## EDR2 (Protein ENHANCED DISEASE RESISTANCE 2) in Arabidopsis thaliana

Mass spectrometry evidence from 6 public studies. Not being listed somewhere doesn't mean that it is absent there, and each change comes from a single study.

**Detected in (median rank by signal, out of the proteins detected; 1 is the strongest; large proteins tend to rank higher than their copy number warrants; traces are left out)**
whole plant [no. 6800 of 10000 (1 study)]

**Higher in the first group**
nitrogen starvation vs control with nitrogen, in atg5 knockout, in Arabidopsis thaliana plants: 6.2× (n=4)
nitrogen starvation vs control with nitrogen, in atg7 knockout, in Arabidopsis thaliana plants: 3.1× (n=4)
nitrogen starvation vs control with nitrogen, in atg8 nine-gene mutant, in Arabidopsis thaliana plants: 2.9× (n=4)

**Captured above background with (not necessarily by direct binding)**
YFP-RH3 pull-down vs untransformed control, Pst DC3000 hrcC- inoculated, in anti-GFP pull-downs from leaves of adult Arabidopsis thaliana plants inoculated with Pseudomonas syringae pv. tomato DC3000 hrcC-: quantified only in RH3 hrcC- (n=3)
CASP1-TurboID vs plasma membrane TurboID (SYP122), in streptavidin pull-downs from roots of Arabidopsis thaliana seedlings fed biotin: 4.3× (n=3)
TurboID-ROP6 pull-down vs TurboID-YFP alone, both mock-treated, in streptavidin pull-downs from 7-day-old Arabidopsis thaliana seedlings expressing TurboID-Venus-ROP6 vs streptavidin pull-downs from 7-day-old Arabidopsis thaliana seedlings expressing TurboID-YFP: 8.9× (n=3)
TurboID-ROP6 pull-down vs TurboID-YFP alone, both IAA-treated, in streptavidin pull-downs from 7-day-old Arabidopsis thaliana seedlings expressing TurboID-Venus-ROP6 vs streptavidin pull-downs from 7-day-old Arabidopsis thaliana seedlings expressing TurboID-YFP: quantified only in ROP6 IAA (n=3)

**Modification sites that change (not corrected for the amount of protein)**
S139 and/or S140 and/or S141 phosphorylation (F4JSE7): phosphite vs phosphate-starved, in Arabidopsis thaliana suspension cell cultures: 4.3× lower (n=3)
T137 phosphorylation (F4JSE7): phosphate vs phosphate-starved, in Arabidopsis thaliana suspension cell cultures: quantified only in starved (n=4)
T137 phosphorylation (F4JSE7): phosphite vs phosphate-starved, in Arabidopsis thaliana suspension cell cultures: 4.3× lower (n=3)